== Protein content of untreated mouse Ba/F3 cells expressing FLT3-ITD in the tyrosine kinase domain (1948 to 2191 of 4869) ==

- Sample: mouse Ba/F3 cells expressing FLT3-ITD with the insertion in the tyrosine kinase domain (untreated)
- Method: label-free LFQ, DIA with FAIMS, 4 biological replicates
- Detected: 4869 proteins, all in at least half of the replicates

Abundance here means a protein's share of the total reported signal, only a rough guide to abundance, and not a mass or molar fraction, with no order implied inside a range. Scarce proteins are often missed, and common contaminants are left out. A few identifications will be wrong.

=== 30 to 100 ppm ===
{"gene": "Aarsd1", "accession": "Q3THG9", "protein_name": "Alanyl-tRNA editing protein Aarsd1"}
{"gene": "Abcd3", "accession": "P55096", "protein_name": "ATP-binding cassette sub-family D member 3"}
{"gene": "Abi1", "accession": "Q8CBW3", "protein_name": "Abl interactor 1"}
{"gene": "Acot2", "accession": "Q9QYR9", "protein_name": "Acyl-coenzyme A thioesterase 2, mitochondrial"}
{"gene": "Add1", "accession": "Q9QYC0", "protein_name": "Alpha-adducin"}
{"gene": "Akap8", "accession": "Q9DBR0", "protein_name": "A-kinase anchor protein 8"}
{"gene": "Anapc5", "accession": "Q8BTZ4", "protein_name": "Anaphase-promoting complex subunit 5"}
{"gene": "Ankrd28", "accession": "Q505D1", "protein_name": "Serine/threonine-protein phosphatase 6 regulatory ankyrin repeat subunit A"}
{"gene": "Apbb1ip", "accession": "Q8R5A3", "protein_name": "Amyloid beta A4 precursor protein-binding family B member 1-interacting protein"}
{"gene": "Arglu1", "accession": "Q3UL36", "protein_name": "Arginine and glutamate-rich protein 1"}
{"gene": "Arhgap17", "accession": "Q3UIA2", "protein_name": "Rho GTPase-activating protein 17"}
{"gene": "Arhgap4", "accession": "Q80Z68", "protein_name": "Rho GTPase activating protein 4"}
{"gene": "Arl2", "accession": "Q9D0J4", "protein_name": "ADP-ribosylation factor-like protein 2"}
{"gene": "Arl6ip5", "accession": "Q8R5J9", "protein_name": "PRA1 family protein 3"}
{"gene": "Armc6", "accession": "Q8BNU0", "protein_name": "Armadillo repeat-containing protein 6"}
{"gene": "Armt1", "accession": "A6H630", "protein_name": "Damage-control phosphatase ARMT1"}
{"gene": "Arrb1", "accession": "Q8BWG8", "protein_name": "Beta-arrestin-1"}
{"gene": "Ash2l", "accession": "Q91X20", "protein_name": "Set1/Ash2 histone methyltransferase complex subunit ASH2"}
{"gene": "Atp6v1c1", "accession": "Q9Z1G3", "protein_name": "V-type proton ATPase subunit C 1"}
{"gene": "Bcas2", "accession": "Q9D287", "protein_name": "Pre-mRNA-splicing factor SPF27"}
{"gene": "Bcat2", "accession": "O35855", "protein_name": "Branched-chain-amino-acid aminotransferase, mitochondrial"}
{"gene": "Bles03", "accession": "Q8VD62", "protein_name": "UPF0696 protein C11orf68 homolog"}
{"gene": "Bpnt1", "accession": "Q9Z0S1", "protein_name": "3'(2'),5'-bisphosphate nucleotidase 1"}
{"gene": "Casp7", "accession": "P97864", "protein_name": "Caspase-7"}
{"gene": "Cbl", "accession": "P22682", "protein_name": "E3 ubiquitin-protein ligase CBL"}
{"gene": "Ccdc93", "accession": "Q7TQK5", "protein_name": "Coiled-coil domain-containing protein 93"}
{"gene": "Cd48", "accession": "P18181", "protein_name": "CD48 antigen"}
{"gene": "Chaf1a", "accession": "Q9QWF0", "protein_name": "Chromatin assembly factor 1 subunit A"}
{"gene": "Champ1", "accession": "Q8K327", "protein_name": "Chromosome alignment-maintaining phosphoprotein 1"}
{"gene": "Ciao2b", "accession": "Q9D187", "protein_name": "Cytosolic iron-sulfur assembly component 2B"}
{"gene": "Clasp2", "accession": "Q8BRT1", "protein_name": "CLIP-associating protein 2"}
{"gene": "Clpx", "accession": "Q9JHS4", "protein_name": "ATP-dependent clpX-like chaperone, mitochondrial"}
{"gene": "Clybl", "accession": "Q8R4N0", "protein_name": "Citramalyl-CoA lyase, mitochondrial"}
{"gene": "Cnot9", "accession": "Q9JKY0", "protein_name": "CCR4-NOT transcription complex subunit 9"}
{"gene": "Cnpy2", "accession": "Q9QXT0", "protein_name": "Protein canopy homolog 2"}
{"gene": "Coasy", "accession": "Q9DBL7", "protein_name": "Bifunctional coenzyme A synthase"}
{"gene": "Cog2", "accession": "Q921L5", "protein_name": "Conserved oligomeric Golgi complex subunit 2"}
{"gene": "Cpsf7", "accession": "Q8BTV2", "protein_name": "Cleavage and polyadenylation specificity factor subunit 7"}
{"gene": "Ctsc", "accession": "P97821", "protein_name": "Dipeptidyl peptidase 1"}
{"gene": "Cul4a", "accession": "Q3TCH7", "protein_name": "Cullin-4A"}
{"gene": "Cyp51a1", "accession": "Q8K0C4", "protein_name": "Lanosterol 14-alpha demethylase"}
{"gene": "Dcaf13", "accession": "Q6PAC3", "protein_name": "DDB1- and CUL4-associated factor 13"}
{"gene": "Ddx51", "accession": "Q6P9R1", "protein_name": "ATP-dependent RNA helicase DDX51"}
{"gene": "Ddx54", "accession": "Q8K4L0", "protein_name": "ATP-dependent RNA helicase DDX54"}
{"gene": "Decr1", "accession": "Q9CQ62", "protein_name": "2,4-dienoyl-CoA reductase [(3E)-enoyl-CoA-producing], mitochondrial"}
{"gene": "Def6", "accession": "Q8C2K1", "protein_name": "Differentially expressed in FDCP 6"}
{"gene": "Dhodh", "accession": "O35435", "protein_name": "Dihydroorotate dehydrogenase (quinone), mitochondrial"}
{"gene": "Dhrs4", "accession": "Q99LB2", "protein_name": "Dehydrogenase/reductase SDR family member 4"}
{"gene": "Dhx38", "accession": "Q80X98", "protein_name": "Pre-mRNA-splicing factor ATP-dependent RNA helicase PRP16"}
{"gene": "Dnajb1", "accession": "Q9QYJ3", "protein_name": "DnaJ homolog subfamily B member 1"}
{"gene": "Dnajc11", "accession": "Q5U458", "protein_name": "DnaJ homolog subfamily C member 11"}
{"gene": "Dnajc5", "accession": "P60904", "protein_name": "DnaJ homolog subfamily C member 5"}
{"gene": "Dnmt3a", "accession": "O88508", "protein_name": "DNA (cytosine-5)-methyltransferase 3A"}
{"gene": "Dock5", "accession": "B2RY04", "protein_name": "Dedicator of cytokinesis protein 5"}
{"gene": "Dpp9", "accession": "Q8BVG4", "protein_name": "Dipeptidyl peptidase 9"}
{"gene": "Drap1", "accession": "Q9D6N5", "protein_name": "Dr1-associated corepressor"}
{"gene": "Dus3l", "accession": "Q91XI1", "protein_name": "tRNA-dihydrouridine(47) synthase [NAD(P)(+)]-like"}
{"gene": "Dynll1", "accession": "P63168", "protein_name": "Dynein light chain 1, cytoplasmic"}
{"gene": "Ech1", "accession": "O35459", "protein_name": "Delta(3,5)-Delta(2,4)-dienoyl-CoA isomerase, mitochondrial"}
{"gene": "Emg1", "accession": "O35130", "protein_name": "Ribosomal RNA small subunit methyltransferase NEP1"}
{"gene": "Enoph1", "accession": "Q8BGB7", "protein_name": "Enolase-phosphatase E1"}
{"gene": "Eps15l1", "accession": "Q60902", "protein_name": "Epidermal growth factor receptor substrate 15-like 1"}
{"gene": "Ercc6l", "accession": "Q8BHK9", "protein_name": "DNA excision repair protein ERCC-6-like"}
{"gene": "Erlin2", "accession": "Q8BFZ9", "protein_name": "Erlin-2"}
{"gene": "Exoc5", "accession": "Q3TPX4", "protein_name": "Exocyst complex component 5"}
{"gene": "Faf2", "accession": "Q3TDN2", "protein_name": "FAS-associated factor 2"}
{"gene": "Fam136a", "accession": "Q9CR98", "protein_name": "Protein FAM136A"}
{"gene": "Fam98a", "accession": "Q3TJZ6", "protein_name": "Protein FAM98A"}
{"gene": "Fip1l1", "accession": "Q9D824", "protein_name": "Pre-mRNA 3'-end-processing factor FIP1"}
{"gene": "Fkbp15", "accession": "Q6P9Q6", "protein_name": "FK506-binding protein 15"}
{"gene": "Fli1", "accession": "P26323", "protein_name": "Friend leukemia integration 1 transcription factor"}
{"gene": "Gabpa", "accession": "Q00422", "protein_name": "GA-binding protein alpha chain"}
{"gene": "Galk2", "accession": "Q68FH4", "protein_name": "N-acetylgalactosamine kinase"}
{"gene": "Gemin4", "accession": "Q6P6L6", "protein_name": "Gem (Nuclear organelle) associated protein 4"}
{"gene": "Gigyf2", "accession": "Q6Y7W8", "protein_name": "GRB10-interacting GYF protein 2"}
{"gene": "Gk", "accession": "Q64516", "protein_name": "Glycerol kinase"}
{"gene": "Gmppa", "accession": "Q922H4", "protein_name": "Mannose-1-phosphate guanylyltransferase regulatory subunit alpha"}
{"gene": "Gnai3", "accession": "Q9DC51", "protein_name": "Guanine nucleotide-binding protein G(i) subunit alpha-3"}
{"gene": "Gnl1", "accession": "P36916", "protein_name": "Guanine nucleotide-binding protein-like 1"}
{"gene": "Gnpat", "accession": "P98192", "protein_name": "Dihydroxyacetone phosphate acyltransferase"}
{"gene": "Golga5", "accession": "Q9QYE6", "protein_name": "Golgin subfamily A member 5"}
{"gene": "Gorasp2", "accession": "Q99JX3", "protein_name": "Golgi reassembly-stacking protein 2"}
{"gene": "Grsf1", "accession": "Q8C5Q4", "protein_name": "G-rich sequence factor 1"}
{"gene": "Gse1", "accession": "Q3U3C9", "protein_name": "Genetic suppressor element 1"}
{"gene": "Gsk3b", "accession": "Q9WV60", "protein_name": "Glycogen synthase kinase-3 beta"}
{"gene": "Gstt3", "accession": "G3UX05", "protein_name": "glutathione transferase"}
{"gene": "Hccs", "accession": "P53702", "protein_name": "Holocytochrome c-type synthase"}
{"gene": "Hirip3", "accession": "Q8BLH7", "protein_name": "HIRA-interacting protein 3"}
{"gene": "Hm13", "accession": "Q9D8V0", "protein_name": "Signal peptide peptidase"}
{"gene": "Hmox1", "accession": "P14901", "protein_name": "Heme oxygenase 1"}
{"gene": "Iap", "accession": "P03975", "protein_name": "IgE-binding protein"}
{"gene": "Imp4", "accession": "Q8VHZ7", "protein_name": "U3 small nucleolar ribonucleoprotein protein IMP4"}
{"gene": "Incenp", "accession": "Q9WU62", "protein_name": "Inner centromere protein"}
{"gene": "Ints7", "accession": "Q7TQK1", "protein_name": "Integrator complex subunit 7"}
{"gene": "Irf3", "accession": "P70671", "protein_name": "Interferon regulatory factor 3"}
{"gene": "Itpa", "accession": "Q9D892", "protein_name": "Inosine triphosphate pyrophosphatase"}
{"gene": "Kat7", "accession": "Q5SVQ0", "protein_name": "Histone acetyltransferase KAT7"}
{"gene": "Kdm2a", "accession": "P59997", "protein_name": "Lysine-specific demethylase 2A"}
{"gene": "Kdm3a", "accession": "Q6PCM1", "protein_name": "Lysine-specific demethylase 3A"}
{"gene": "Kif22", "accession": "Q3V300", "protein_name": "Kinesin-like protein KIF22"}
{"gene": "Kras", "accession": "P32883", "protein_name": "GTPase KRas"}
{"gene": "Ksr1", "accession": "Q61097", "protein_name": "Kinase suppressor of Ras 1"}
{"gene": "Larp7", "accession": "Q05CL8", "protein_name": "La-related protein 7"}
{"gene": "Letm1", "accession": "Q9Z2I0", "protein_name": "Mitochondrial proton/calcium exchanger protein"}
{"gene": "Lin7c", "accession": "O88952", "protein_name": "Protein lin-7 homolog C"}
{"gene": "Lrba", "accession": "Q9ESE1", "protein_name": "Lipopolysaccharide-responsive and beige-like anchor protein"}
{"gene": "LRWD1", "accession": "Q8BUI3", "protein_name": "Leucine-rich repeat and WD repeat-containing protein 1"}
{"gene": "Lsm14b", "accession": "Q8CGC4", "protein_name": "Protein LSM14 homolog B"}
{"gene": "Luc7l3", "accession": "Q5SUF2", "protein_name": "Luc7-like protein 3"}
{"gene": "Macrod1", "accession": "Q922B1", "protein_name": "ADP-ribose glycohydrolase MACROD1"}
{"gene": "Magt1", "accession": "Q9CQY5", "protein_name": "Dolichyl-diphosphooligosaccharide--protein glycosyltransferase subunit MAGT1"}
{"gene": "Mcfd2", "accession": "Q8K5B2", "protein_name": "Multiple coagulation factor deficiency protein 2 homolog"}
{"gene": "Mettl13", "accession": "Q91YR5", "protein_name": "eEF1A lysine and N-terminal methyltransferase"}
{"gene": "Mix23", "accession": "Q8R3Q6", "protein_name": "Protein MIX23"}
{"gene": "Morc2a", "accession": "Q69ZX6", "protein_name": "ATPase MORC2A"}
{"gene": "Mrpl13", "accession": "Q9D1P0", "protein_name": "Large ribosomal subunit protein uL13m"}
{"gene": "Mrpl2", "accession": "Q9D773", "protein_name": "Large ribosomal subunit protein uL2m"}
{"gene": "Mrpl3", "accession": "Q99N95", "protein_name": "Large ribosomal subunit protein uL3m"}
{"gene": "Mrps16", "accession": "Q9CPX7", "protein_name": "Small ribosomal subunit protein bS16m"}
{"gene": "Mrps30", "accession": "Q9D0G0", "protein_name": "Large ribosomal subunit protein mL65"}
{"gene": "Msto1", "accession": "Q2YDW2", "protein_name": "Protein misato homolog 1"}
{"gene": "Mtatp8", "accession": "P03930", "protein_name": "ATP synthase F(0) complex subunit 8"}
{"gene": "Mycbp2", "accession": "Q7TPH6", "protein_name": "E3 ubiquitin-protein ligase MYCBP2"}
{"gene": "Myo5a", "accession": "Q99104", "protein_name": "Unconventional myosin-Va"}
{"gene": "Myo9b", "accession": "Q9QY06", "protein_name": "Unconventional myosin-IXb"}
{"gene": "Nadk2", "accession": "Q8C5H8", "protein_name": "NAD kinase 2, mitochondrial"}
{"gene": "Ndc1", "accession": "Q8VCB1", "protein_name": "Nucleoporin NDC1"}
{"gene": "Ndrg3", "accession": "Q9QYF9", "protein_name": "Protein NDRG3"}
{"gene": "Ndufa10", "accession": "Q99LC3", "protein_name": "NADH dehydrogenase [ubiquinone] 1 alpha subcomplex subunit 10, mitochondrial"}
{"gene": "Ndufa12", "accession": "Q7TMF3", "protein_name": "NADH dehydrogenase [ubiquinone] 1 alpha subcomplex subunit 12"}
{"gene": "Nek7", "accession": "Q9ES74", "protein_name": "Serine/threonine-protein kinase Nek7"}
{"gene": "Nipbl", "accession": "Q6KCD5", "protein_name": "Nipped-B-like protein"}
{"gene": "Nisch", "accession": "Q80TM9", "protein_name": "Nischarin"}
{"gene": "Nkrf", "accession": "Q8BY02", "protein_name": "NF-kappa-B-repressing factor"}
{"gene": "Nt5c3b", "accession": "Q3UFY7", "protein_name": "7-methylguanosine phosphate-specific 5'-nucleotidase"}
{"gene": "Nub1", "accession": "P54729", "protein_name": "NEDD8 ultimate buster 1"}
{"gene": "Nudt9", "accession": "Q8BVU5", "protein_name": "ADP-ribose pyrophosphatase, mitochondrial"}
{"gene": "Nup85", "accession": "Q8R480", "protein_name": "Nuclear pore complex protein Nup85"}
{"gene": "Nup88", "accession": "Q8CEC0", "protein_name": "Nuclear pore complex protein Nup88"}
{"gene": "Nvl", "accession": "Q9DBY8", "protein_name": "Nuclear valosin-containing protein-like"}
{"gene": "Orc3", "accession": "Q9JK30", "protein_name": "Origin recognition complex subunit 3"}
{"gene": "Os9", "accession": "Q8K2C7", "protein_name": "Protein OS-9"}
{"gene": "Otud4", "accession": "B2RRE7", "protein_name": "OTU domain-containing protein 4"}
{"gene": "Otud6b", "accession": "Q8K2H2", "protein_name": "Deubiquitinase OTUD6B"}
{"gene": "Pcnp", "accession": "Q6P8I4", "protein_name": "PEST proteolytic signal-containing nuclear protein"}
{"gene": "Pdcd4", "accession": "Q61823", "protein_name": "Programmed cell death protein 4"}
{"gene": "Pdk1", "accession": "Q8BFP9", "protein_name": "[Pyruvate dehydrogenase (acetyl-transferring)] kinase isozyme 1, mitochondrial"}
{"gene": "Pelo", "accession": "Q80X73", "protein_name": "Protein pelota homolog"}
{"gene": "Pfdn5", "accession": "Q9WU28", "protein_name": "Prefoldin subunit 5"}
{"gene": "Pfkm", "accession": "P47857", "protein_name": "ATP-dependent 6-phosphofructokinase, muscle type"}
{"gene": "Pin4", "accession": "Q9CWW6", "protein_name": "Peptidyl-prolyl cis-trans isomerase NIMA-interacting 4"}
{"gene": "Pkn1", "accession": "P70268", "protein_name": "Serine/threonine-protein kinase N1"}
{"gene": "Plcb2", "accession": "A3KGF7", "protein_name": "1-phosphatidylinositol 4,5-bisphosphate phosphodiesterase beta-2"}
{"gene": "Pmpcb", "accession": "Q9CXT8", "protein_name": "Mitochondrial-processing peptidase subunit beta"}
{"gene": "Polr1d", "accession": "P97304", "protein_name": "DNA-directed RNA polymerases I and III subunit RPAC2"}
{"gene": "Polr2c", "accession": "P97760", "protein_name": "DNA-directed RNA polymerase II subunit RPB3"}
{"gene": "Ppih", "accession": "Q9D868", "protein_name": "Peptidyl-prolyl cis-trans isomerase H"}
{"gene": "Ppm1a", "accession": "P49443", "protein_name": "Protein phosphatase 1A"}
{"gene": "Ppp1cc", "accession": "P63087", "protein_name": "Serine/threonine-protein phosphatase PP1-gamma catalytic subunit"}
{"gene": "Ppp1r14b", "accession": "Q62084", "protein_name": "Protein phosphatase 1 regulatory subunit 14B"}
{"gene": "Ppp3r1", "accession": "Q63810", "protein_name": "Calcineurin subunit B type 1"}
{"gene": "Ppp4r3a", "accession": "Q6P2K6", "protein_name": "Serine/threonine-protein phosphatase 4 regulatory subunit 3A"}
{"gene": "Prkaca", "accession": "P05132", "protein_name": "cAMP-dependent protein kinase catalytic subunit alpha"}
{"gene": "Prrc2a", "accession": "Q7TSC1", "protein_name": "Protein PRRC2A"}
{"gene": "Psmb9", "accession": "P28076", "protein_name": "Proteasome subunit beta type-9"}
{"gene": "Ptgr3", "accession": "Q8BGC4", "protein_name": "Prostaglandin reductase-3"}
{"gene": "Ptpn7", "accession": "Q8BUM3", "protein_name": "Tyrosine-protein phosphatase non-receptor type 7"}
{"gene": "Pum1", "accession": "Q80U78", "protein_name": "Pumilio homolog 1"}
{"gene": "Pum2", "accession": "Q80U58", "protein_name": "Pumilio homolog 2"}
{"gene": "Pus10", "accession": "Q9D3U0", "protein_name": "tRNA pseudouridine synthase Pus10"}
{"gene": "Pwp2", "accession": "Q8BU03", "protein_name": "Periodic tryptophan protein 2 homolog"}
{"gene": "Rab38", "accession": "Q8QZZ8", "protein_name": "Ras-related protein Rab-38"}
{"gene": "Rabepk", "accession": "Q8VCH5", "protein_name": "Rab9 effector protein with kelch motifs"}
{"gene": "Ralb", "accession": "Q9JIW9", "protein_name": "Ras-related protein Ral-B"}
{"gene": "Rbbp5", "accession": "Q8BX09", "protein_name": "Retinoblastoma-binding protein 5"}
{"gene": "Rbm27", "accession": "Q5SFM8", "protein_name": "RNA-binding protein 27"}
{"gene": "Ric8a", "accession": "Q3TIR3", "protein_name": "Chaperone Ric-8A"}
{"gene": "Riox1", "accession": "Q9JJF3", "protein_name": "Ribosomal oxygenase 1"}
{"gene": "Rnf181", "accession": "Q9CY62", "protein_name": "E3 ubiquitin-protein ligase RNF181"}
{"gene": "Rpia", "accession": "P47968", "protein_name": "Ribose-5-phosphate isomerase"}
{"gene": "Rps6kb1", "accession": "Q8BSK8", "protein_name": "Ribosomal protein S6 kinase beta-1"}
{"gene": "Rrp1b", "accession": "Q91YK2", "protein_name": "Ribosomal RNA processing protein 1 homolog B"}
{"gene": "Sbds", "accession": "P70122", "protein_name": "Ribosome maturation protein SBDS"}
{"gene": "Sco2", "accession": "Q8VCL2", "protein_name": "Protein SCO2 homolog, mitochondrial"}
{"gene": "Scrib", "accession": "Q80U72", "protein_name": "Protein scribble homolog"}
{"gene": "Scrn2", "accession": "Q8VCA8", "protein_name": "Secernin-2"}
{"gene": "Scrn3", "accession": "Q3TMH2", "protein_name": "Secernin-3"}
{"gene": "Sec63", "accession": "Q8VHE0", "protein_name": "Translocation protein SEC63 homolog"}
{"gene": "Septin8", "accession": "Q8CHH9", "protein_name": "Septin-8"}
{"gene": "Skic2", "accession": "Q6NZR5", "protein_name": "Superkiller complex protein 2"}
{"gene": "Slc1a5", "accession": "P51912", "protein_name": "Neutral amino acid transporter B(0)"}
{"gene": "Smarcad1", "accession": "Q04692", "protein_name": "SWI/SNF-related matrix-associated actin-dependent regulator of chromatin subfamily A containing DEAD/H box 1"}
{"gene": "Smarcd1", "accession": "Q61466", "protein_name": "SWI/SNF-related matrix-associated actin-dependent regulator of chromatin subfamily D member 1"}
{"gene": "Smyd5", "accession": "Q3TYX3", "protein_name": "Protein-lysine N-trimethyltransferase SMYD5"}
{"gene": "Spag7", "accession": "Q7TNE3", "protein_name": "Sperm-associated antigen 7"}
{"gene": "Spn", "accession": "P15702", "protein_name": "Leukosialin"}
{"gene": "Sptlc1", "accession": "O35704", "protein_name": "Serine palmitoyltransferase 1"}
{"gene": "Srgap2", "accession": "Q91Z67", "protein_name": "SLIT-ROBO Rho GTPase-activating protein 2"}
{"gene": "Srsf11", "accession": "F6RDI8", "protein_name": "Serine and arginine-rich splicing factor 11"}
{"gene": "Stam2", "accession": "O88811", "protein_name": "Signal transducing adapter molecule 2"}
{"gene": "Stfa3", "accession": "P35173", "protein_name": "Stefin-3"}
{"gene": "Stoml2", "accession": "Q99JB2", "protein_name": "Stomatin-like protein 2, mitochondrial"}
{"gene": "Strn3", "accession": "Q9ERG2", "protein_name": "Striatin-3"}
{"gene": "Stx12", "accession": "Q9ER00", "protein_name": "Syntaxin-12"}
{"gene": "Svil", "accession": "Q8K4L3", "protein_name": "Supervillin"}
{"gene": "Tars2", "accession": "Q3UQ84", "protein_name": "Threonine--tRNA ligase, mitochondrial"}
{"gene": "Tbc1d5", "accession": "Q80XQ2", "protein_name": "TBC1 domain family member 5"}
{"gene": "Tbl1x", "accession": "Q9QXE7", "protein_name": "F-box-like/WD repeat-containing protein TBL1X"}
{"gene": "Tbl2", "accession": "Q9R099", "protein_name": "Transducin beta-like protein 2"}
{"gene": "Tgfb1", "accession": "P04202", "protein_name": "Transforming growth factor beta-1 proprotein"}
{"gene": "Thada", "accession": "A8C756", "protein_name": "tRNA (32-2'-O)-methyltransferase regulator THADA"}
{"gene": "Thyn1", "accession": "Q91YJ3", "protein_name": "Thymocyte nuclear protein 1"}
{"gene": "Tmem109", "accession": "Q3UBX0", "protein_name": "Voltage-gated monoatomic cation channel TMEM109"}
{"gene": "Tmem33", "accession": "Q9CR67", "protein_name": "Transmembrane protein 33"}
{"gene": "Tomm20", "accession": "Q9DCC8", "protein_name": "Mitochondrial import receptor subunit TOM20 homolog"}
{"gene": "Tomm40", "accession": "Q9QYA2", "protein_name": "Mitochondrial import receptor subunit TOM40 homolog"}
{"gene": "Topbp1", "accession": "Q6ZQF0", "protein_name": "DNA topoisomerase 2-binding protein 1"}
{"gene": "Tor1aip1", "accession": "Q921T2", "protein_name": "Torsin-1A-interacting protein 1"}
{"gene": "Tpp1", "accession": "O89023", "protein_name": "Tripeptidyl-peptidase 1"}
{"gene": "Trmt61a", "accession": "Q80XC2", "protein_name": "tRNA (adenine(58)-N(1))-methyltransferase catalytic subunit TRMT61A"}
{"gene": "Ttc27", "accession": "Q8CD92", "protein_name": "Tetratricopeptide repeat protein 27"}
{"gene": "Ttn", "accession": "A2ASS6", "protein_name": "Titin"}
{"gene": "Twf1", "accession": "Q91YR1", "protein_name": "Twinfilin-1"}
{"gene": "Twf2", "accession": "Q9Z0P5", "protein_name": "Twinfilin-2"}
{"gene": "Txlna", "accession": "Q6PAM1", "protein_name": "Alpha-taxilin"}
{"gene": "Ube2z", "accession": "Q3UE37", "protein_name": "Ubiquitin-conjugating enzyme E2 Z"}
{"gene": "Uck2", "accession": "Q99PM9", "protein_name": "Uridine-cytidine kinase 2"}
{"gene": "Ufm1", "accession": "P61961", "protein_name": "Ubiquitin-fold modifier 1"}
{"gene": "Uhrf2", "accession": "Q7TMI3", "protein_name": "E3 ubiquitin-protein ligase UHRF2"}
{"gene": "Utp25", "accession": "Q8BTT6", "protein_name": "U3 small nucleolar RNA-associated protein 25 homolog"}
{"gene": "Vac14", "accession": "Q80WQ2", "protein_name": "Protein VAC14 homolog"}
{"gene": "Virma", "accession": "A2AIV2", "protein_name": "Protein virilizer homolog"}
{"gene": "Vps25", "accession": "Q9CQ80", "protein_name": "Vacuolar protein-sorting-associated protein 25"}
{"gene": "Vps36", "accession": "Q91XD6", "protein_name": "Vacuolar protein-sorting-associated protein 36"}
{"gene": "Vrk3", "accession": "Q8K3G5", "protein_name": "Serine/threonine-protein kinase VRK3"}
{"gene": "Wac", "accession": "Q924H7", "protein_name": "WW domain-containing adapter protein with coiled-coil"}
{"gene": "Wdr55", "accession": "Q9CX97", "protein_name": "WD repeat-containing protein 55"}
{"gene": "Wipf1", "accession": "Q8K1I7", "protein_name": "WAS/WASL-interacting protein family member 1"}
{"gene": "Ybx3", "accession": "Q9JKB3", "protein_name": "Y-box-binding protein 3"}
{"gene": "Yif1b", "accession": "Q9CX30", "protein_name": "Protein YIF1B"}
{"gene": "Ylpm1", "accession": "Q9R0I7", "protein_name": "YLP motif-containing protein 1"}
{"gene": "Zfr", "accession": "O88532", "protein_name": "Zinc finger RNA-binding protein"}
{"gene": "Zranb2", "accession": "Q9R020", "protein_name": "Zinc finger Ran-binding domain-containing protein 2"}
{"gene": "Zw10", "accession": "O54692", "protein_name": "Centromere/kinetochore protein zw10 homolog"}